# High-fat diet versus chow: cecal content lipids in C57BL/6J mice

C57BL/6J mice were fed either a grain-based chow or a purified high-fat diet with 60% of calories from fat, from 7 to 11 weeks of age. The high-fat group drank placebo water from 6 weeks of age. Lipids in cecal contents, collected after a 2-hour fast, were measured by reversed-phase LC-MS in positive ion mode.

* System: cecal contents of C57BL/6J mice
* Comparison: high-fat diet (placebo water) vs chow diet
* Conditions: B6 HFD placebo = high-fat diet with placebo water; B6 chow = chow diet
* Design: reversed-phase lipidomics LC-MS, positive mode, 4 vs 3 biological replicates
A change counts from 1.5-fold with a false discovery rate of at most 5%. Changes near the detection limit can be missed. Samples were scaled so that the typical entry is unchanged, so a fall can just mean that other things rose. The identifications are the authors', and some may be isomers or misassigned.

Of 108 compounds tested, 23 were higher and 28 lower in “B6 HFD placebo” than in “B6 chow”.

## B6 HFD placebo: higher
Metabolite	Fold	Replicates agreeing
PE 38:5	56×	2/2
LPC 16:1	38×	4/4
LPC 14:0	21×	3/3
CE 20:4	9×	4/4
TG 51:0	6.7×	4/4
PE 36:0	6.4×	4/4
LPE 18:1	5.9×	4/4
PC 38:3	5.6×	4/4
PC 38:4	5×	4/4
PC P-16:0/20:4 or PC O-16:1/20:4	3.8×	4/4
PC 38:2	3.7×	4/4
LPC 18:0	3.3×	4/4
PC 36:4	2.9×	4/4
PE 34:0	2.6×	4/4
PE 36:1	2.5×	4/4
PC 32:0	2.5×	4/4
PC 34:0	2.5×	4/4
PC 30:0	2.4×	4/4
LPE 18:0	2.3×	4/4
PE 36:2	2.2×	4/4
PC 36:2	2×	4/4
PC 36:1	1.7×	4/4

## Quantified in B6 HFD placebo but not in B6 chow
Compound	Replicates detected
LPC 20:5	4/4

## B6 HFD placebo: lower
Molecule	Fold	Replicates agreeing
CE 20:3	33×	2/2
TG 49:2	27×	4/4
PC 16:0_20:4	20×	4/4
TG 55:2	15×	4/4
TG 55:3	12×	4/4
Cer 18:1;O2/24:1	8.4×	4/4
PE 34:2	8.3×	4/4
TG 47:1	8.3×	4/4
TG 53:2	7×	2/2
PE 32:1	6.7×	4/4
TG 51:3	5.8×	2/2
SM 18:1;O2/24:1	5.2×	4/4
TG 53:3	4.1×	4/4
PE P-38:6 or PE O-38:7	3.9×	4/4
PE 38:6	3.2×	4/4
Sphingosine	3.2×	4/4
PS 36:2	3×	3/3
PS 18:0_22:6	2.8×	4/4
PS 34:0	2.7×	4/4
PS 36:0	2.6×	4/4
SM 18:1;O2/18:0	2.1×	4/4
PC P-34:1 or PC O-34:2	2.1×	4/4
PC 36:3	2.1×	4/4

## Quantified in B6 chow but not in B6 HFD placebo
Name	Replicates detected
TG 49:3	3/3
PS 34:1	3/3
PE 32:0	3/3
TG 47:2	3/3
CE 22:5	3/3

PE 38:5 and the lysophosphatidylcholines LPC 16:1 and LPC 14:0 rise most. Many triglycerides fall, including TG 49:2, 55:2 and 55:3, along with CE 20:3. Some of this reflects differences in dietary fat composition, since unabsorbed lipid reaches the cecum.